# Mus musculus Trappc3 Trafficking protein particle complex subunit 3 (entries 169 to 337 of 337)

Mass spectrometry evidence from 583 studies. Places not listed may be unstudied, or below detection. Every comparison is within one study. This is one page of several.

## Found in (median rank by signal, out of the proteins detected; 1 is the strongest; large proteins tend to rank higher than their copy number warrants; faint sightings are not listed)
- cytotoxic T cells: #2400 of 6600 (5 studies, 2200 to 2800)
- leukemia stem cells: #2300 of 6100 (2 studies, 1900 to 2700)
- spinal cord: #1700 of 3400 (4 studies, 1200 to 1900)
- frontal cortex: #1900 of 4000 (2 studies, 880 to 2900)
- right ventricle: #2100 of 4900 (3 studies, 1500 to 3400)
- liver: #2200 of 5300 (64 studies, middle half 1700 to 2500)
- astrocytes: #2500 of 6800 (2 studies, 1400 to 3600)
- blood basophils: #1800 of 3700 (1 study)
- medial prefrontal cortex: #1500 of 2400 (1 study)
- T cells: #2500 of 6800 (2 studies, 1500 to 3400)
- glomerulus: #2000 of 4200 (5 studies, 900 to 2600)
- tail tendon: #1500 of 2300 (1 study)
- brainstem: #2100 of 5000 (2 studies, 1900 to 2400)
- heart infarct border zone: #1600 of 2900 (1 study)
- hepatoma cells: #2800 of 8600 (1 study)
- Th17 cells: #2100 of 4600 (2 studies, 2000 to 2200)
- Ba/F3 cells: #2200 of 5300 (2 studies, 2200 to 2300)
- ovary: #2600 of 6900 (2 studies, 2100 to 3000)
- 3T3-L1 adipocytes: #1700 of 3000 (1 study)
- MH22a cells: #2400 of 6300 (1 study)
- gastric epithelial cells: #2000 of 4400 (1 study)
- urine: #1400 of 2000 (1 study)
- diaphragm: #2400 of 6100 (1 study)
- neural stem cells: #2000 of 4000 (3 studies, 1200 to 2200)
- reticulocytes: #1600 of 2700 (1 study)
- forebrain excitatory neurons: #2100 of 4700 (1 study)
- natural killer cells: #2100 of 4600 (2 studies, 1200 to 3000)
- glomerular endothelial cells: #2000 of 4000 (1 study)
- cortical neurons (Mus musculus with West Nile virus): #2200 of 4800 (1 study)
- corpus callosum: #2300 of 5100 (2 studies, 2000 to 2600)
- cerebrospinal fluid: #1700 of 2800 (1 study)
- B cells: #2500 of 6000 (3 studies, 2200 to 4400)
- mixed forebrain culture: #1900 of 3300 (1 study)
- LM3 cells: #2500 of 5800 (1 study)
- cardiomyocytes: #2500 of 5800 (2 studies, 1300 to 3700)
- MutuDC cells: #2600 of 6400 (1 study)
- sperm: #2200 of 4600 (2 studies, 1900 to 2600)
- embryonic stem cells: #2500 of 5600 (17 studies, middle half 2000 to 3400)
- reprogrammed hepatocytes: #2100 of 3800 (1 study)
- back skin: #2000 of 3600 (1 study)
- cultured microglia: #2800 of 7000 (1 study)
- cortico-hippocampal neurons: #2100 of 3800 (1 study)
- lymph node T cells: #2800 of 7000 (1 study)
- small intestine epithelium: #2200 of 4200 (2 studies, 1600 to 2800)
- gastruloids: #2400 of 5000 (1 study)
- rectus femoris muscle: #1800 of 2700 (1 study)
- NCU10K cells: #2000 of 3600 (1 study)
- mIMCD-3 cells: #2400 of 5100 (2 studies, 2000 to 2900)
- skin fibroblasts: #2500 of 5400 (1 study)
- bone marrow monocytes: #2200 of 4100 (1 study)
- hepatocytes: #2500 of 5300 (2 studies, 2400 to 2700)
- head: #2600 of 5800 (1 study)
- AML cells: #2600 of 5600 (1 study)
- colon epithelial cells: #2700 of 5800 (4 studies, 1900 to 4300)
- alveolar type 2 cells: #2200 of 3700 (1 study)
- muscle: #2100 of 3500 (2 studies, 1900 to 2300)
- IMG microglial cells: #3200 of 7700 (2 studies, 2700 to 3700)
- tibialis anterior muscle: #2000 of 3000 (1 study)
- spleen T cells: #2100 of 3300 (1 study)
- retinal progenitor cells: #2500 of 4700 (1 study)
- activated CD4+ T cells: #2400 of 4400 (1 study)
- B16 cells: #2700 of 5600 (1 study)
- granulosa cells: #2100 of 3200 (1 study)
- colon (Mus musculus with Citrobacter rodentium): #2500 of 4700 (1 study)
- anterior presomitic mesoderm: #3200 of 7500 (1 study)
- KPK cells: #2300 of 3700 (1 study)
- induced regulatory T cells: #2300 of 3800 (1 study)
- posterior presomitic mesoderm: #3200 of 7400 (1 study)
- somites: #3300 of 7500 (1 study)
- LLC cells: #2800 of 5500 (1 study)
- naive CD4+ T cells: #2400 of 3800 (3 studies, 2000 to 2500)
- Y1 cells: #2300 of 3400 (1 study)
- mesangial cells: #2300 of 3500 (1 study)
- lung adenocarcinoma cells: #2900 of 5500 (1 study)
- pancreatic islets: #3000 of 5900 (5 studies, 1300 to 4200)
- pluripotent stem cells: #3300 of 7000 (1 study)
- intestinal crypts: #2600 of 4100 (1 study)
- bone marrow pro/pre-B cells: #2600 of 4200 (1 study)
- podocytes: #3000 of 5500 (2 studies, 2200 to 3900)
- cecum: #2700 of 4200 (1 study)
- submandibular gland: #2600 of 3900 (1 study)
- right atrium: #3100 of 5500 (2 studies, 3000 to 3300)
- liver endothelial cells: #2700 of 4100 (1 study)
- blood progenitor cells: #3900 of 8300 (1 study)
- sublingual gland: #2700 of 3900 (1 study)
- T-cell blasts: #2800 of 4100 (1 study)
- colon epithelium (Mus musculus with Citrobacter rodentium): #3500 of 6300 (1 study)
- spleen B cells: #3400 of 5900 (2 studies, 3000 to 3800)
- peritoneal exudate cells: #3100 of 4700 (1 study)
- left atrium: #3300 of 5300 (2 studies, 3000 to 3500)
- thoracic aorta: #4200 of 7900 (1 study)
- CGR8 cells: #3700 of 6000 (1 study)
- primary myoblasts: #3700 of 6000 (1 study)
- Th2 cells: #4100 of 7200 (2 studies, 3800 to 4400)
- MIN6 cells: #4700 of 8300 (1 study)

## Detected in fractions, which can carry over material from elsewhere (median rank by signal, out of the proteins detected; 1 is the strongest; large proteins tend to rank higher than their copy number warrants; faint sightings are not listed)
- brain microvessels, microvascular fragments: #470 of 9100 (1 study)
- hippocampus, cytosol: #600 of 7800 (1 study)
- cerebral cortex, cytosol: #680 of 8200 (1 study)
- small intestinal epithelial cells, cytosol: #590 of 4900 (1 study)
- cortical neuron neurites, neurites: #660 of 4500 (1 study)
- small intestinal epithelial cells, membranes: #850 of 6400 (1 study)
- mesothelial cells, cytosol: #720 of 4200 (1 study)
- cerebral cortex, synaptosomes: #1000 of 8100 (1 study)
- bone marrow, cytoplasm: #1000 of 7300 (1 study)
- gonadal white adipocytes, culture medium: #980 of 6900 (1 study)
- hippocampus, synaptosomes: #970 of 6600 (2 studies, 930 to 1000)
- cortical neurons, membranes: #630 of 2100 (1 study)
- bone marrow neutrophils, neutrophil extracellular traps (Mus musculus with SFTS virus): #910 of 4200 (1 study)
- cortical neuron soma, soma: #1100 of 5800 (1 study)
- bone marrow neutrophils, neutrophil extracellular traps: #1000 of 4600 (1 study)
- C2C12 cells, cytoplasm: #1500 of 6900 (1 study)
- brain and spinal cord, myelin: #1200 of 4400 (1 study)
- striatum, synaptosomes: #1900 of 7800 (1 study)
- bone marrow, membranes: #2100 of 8500 (1 study)
- mesothelial cells, membranes: #1800 of 6000 (1 study)

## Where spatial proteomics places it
- cytoplasm (UniProt gives Golgi and endoplasmic reticulum): liver

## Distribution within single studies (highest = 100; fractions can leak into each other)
- right atrium 100, left atrium 87, right ventricle 58, left ventricle 27
- spleen 100, lung 53, thymus 47, kidney 37
- late 1-cell embryo 100, 4-cell embryo 91, late 2-cell embryo 85, MII oocytes 83, down to blastocyst 41
- BV-2 cells 100, microglia 61, cultured microglia 39
- brain 100, kidney 70, liver 52
- gonadal adipose tissue 100, subcutaneous white adipose tissue 86, brain 76, lung 67, down to bone marrow 37
- fractions of neural stem cells: cytosol 100, whole 59, nucleus 20
- fractions of 4T1 cells: blebbisomes 100, 2800 g pellet 80, large extracellular vesicles 67, small extracellular vesicles 41, down to motile vesicles 23

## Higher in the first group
- heterozygous Chchd10 mutant knock-in vs wild type, in heart tissue of mice: 1.5x (n=4)
- day 4 neutrophils vs day 0 progenitors, control cells, in neutrophils differentiated from mouse Hoxb8 cells for 4 days vs mouse Hoxb8 cell-derived progenitors, before differentiation: 2x (n=3)
- differentiated (Wnt inhibition, IWP-2) vs crypt-like (Wnt stimulation, CHIR99021), in mini-gut organoids grown in Matrigel from mouse Lgr5+ intestinal stem cells: 1.5x (n=3)
- postnatal day 1 vs embryonic day 15.5, wild type, in whole lenses of postnatal day 1 C57BL/6J mice vs whole lenses of embryonic day 15.5 C57BL/6J mice: 1.4x (n=3)
- Apc/Smad4 intestinal cancer cachexia vs wild-type littermates, males, in liver of C57BL/6N-background mice: 1.3x (n=2)
- E15.5 vs E14, in neocortex lysate of CD-1 mice: 1.5x (n=3)
- 24 h 2D culture of primary hepatocytes vs whole liver, in primary hepatocytes isolated from liver of adult male C57BL/6NTac mice and 2D-cultured vs liver of adult male C57BL/6NTac mice: 2.5x (n=8)
- glutamatergic neuron-specific Fbxo7 knockout vs wild type, in synaptic membrane fraction from striatum of mice: 3.3x (n=3)
- smooth muscle-specific LRP1 knockout vs wild type, in superior mesenteric artery of 14-week-old mice: 1.6x (n=4)

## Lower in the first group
- Myc knockout vs control, in splenic follicular B cells from mice, sorted and activated in culture with anti-IgM and IL-4 for 24 h: 1.5x (n=3)
- LPS + IL-4 stimulation vs naive, in primary B cells from mouse lymph nodes, activated in culture: 6.3x (n=3)
- LPS and IL-4 (24 h) vs naive, in CD19+ B cells sorted from lymph nodes of adult C57BL/6 mice: 1.6x (n=3)
- Psme3 siRNA vs control luciferase siRNA, in mouse C2C12 myoblast cells: 1.8x (n=2)
- wild-type Citrobacter rodentium infection vs uninfected, in intestinal epithelial cells isolated from the colon of mice: 1.4x (n=2)
- day 21 vs day 7 of osteogenic differentiation, in matrix vesicles isolated from extracellular matrix of MC3T3-E1 mouse osteoblast cultures: 1.8x (n=3)
- osmotic stress (sucrose 450 mosm/L, 24 h) vs control medium, both mock transfected, in mouse embryonic fibroblast (MEF) cells: 1.7x (n=5)
- 4F mini-oocytes (day 21) vs in vivo fully grown oocytes, in oocyte-like cells (mini-oocytes) induced in culture from mouse embryonic stem cells vs fully grown oocytes collected from ovaries of mice: 3.4x (n=3)
- 8F mini-oocytes (day 21) vs in vivo fully grown oocytes, in oocyte-like cells (mini-oocytes) induced in culture from mouse embryonic stem cells vs fully grown oocytes collected from ovaries of mice: 3.2x (n=3)
- cycloheximide vs control, in mouse NIH/3T3 fibroblasts: 2.3x (n=4)
- zileuton vs vehicle gel, both with imiquimod, in back skin of adult mice: 1.5x (n=6)

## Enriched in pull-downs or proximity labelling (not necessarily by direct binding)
- FZD4-BioID pull-down vs GFP-BioID pull-down, in streptavidin pull-downs of V5-FZD4-BioID from mouse bEnd.3 brain endothelial cells vs streptavidin pull-downs of GFP-BioID from mouse bEnd.3 brain endothelial cells: 2.7x (n=2)
- 10 µM sterculic acid vs vehicle, no LPS, in streptavidin pull-downs of biotin-tetrazine clicked proteins from mouse DC2.4 dendritic cells: 4.6x (n=3)
- 10 µM sterculic acid vs vehicle, both after 100 ng/mL LPS for 24 h, in streptavidin pull-downs of biotin-tetrazine clicked proteins from mouse DC2.4 dendritic cells: 6.1x (n=3)
- hydroxylamine-treated vs no-hydroxylamine control, untreated cells, in acyl-biotin exchange pull-downs from immortalized mouse bone marrow-derived macrophages: quantified only in untreated HA+ (n=3)
- hydroxylamine-treated vs no-hydroxylamine control, LPS-stimulated cells, in acyl-biotin exchange pull-downs from immortalized mouse bone marrow-derived macrophages: quantified only in LPS HA+ (n=3)

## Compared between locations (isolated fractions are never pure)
- MoVes vs small EVs, in extracellular vesicles from mouse 4T1 breast cancer cells: 1.6x lower (n=3)
- MoVes vs large EVs, in extracellular vesicles from mouse 4T1 breast cancer cells: 3.3x lower (n=3)
- brain capillary fraction vs whole brain lysate, in Mus musculus: 1.6x lower (n=4)
- isolated brain endothelial cells vs full brain tissue, in Mus musculus: 1.6x lower (n=4)
- cerebellum vs frontal cortex, in Mus musculus: 1.6x higher (n=8)
- dorsal spinal cord vs dorsal root ganglia, in Mus musculus: 1.6x higher (n=6)
- BFP-positive vs reporter-negative cells, in FACS-sorted cells from mouse embryonic stem cell-derived gastruloids: 1.6x lower (n=3)
- kidney vs brain, in Mus musculus: 1.5x lower (n=2)
- kidney vs liver, ZT4, in Mus musculus nuclear extract: 1.5x higher (n=3)
- left atrium vs left ventricle, in heart tissue of mice: 3.2x higher (n=3)
- liver vs brain, in Mus musculus: 1.7x lower (n=2)
- liver vs brain, in Mus musculus: 2x lower (n=2)
- lung vs liver, ZT7, in Mus musculus nuclear extract: 1.7x higher (n=3)
- nucleus vs whole cell input, in mouse neural stem cells: 3x lower (n=4)
- nucleus vs cytosol, in mouse neural stem cells: 5.1x lower (n=4)
- right atrium vs right ventricle, in heart tissue of mice: 1.7x higher (n=3)
- exosomes vs parental cell lysate, in Mus musculus T-cell blasts: 8.9x higher (n=3)
- TIS vs parental cell lysate, in Mus musculus T-cell blasts: 18x higher (n=3)
- exosomes vs parental cell lysate, in Mus musculus T-cell blasts: 7.2x higher (n=3)
- thymus vs spleen, in Mus musculus: 2.4x lower (n=3)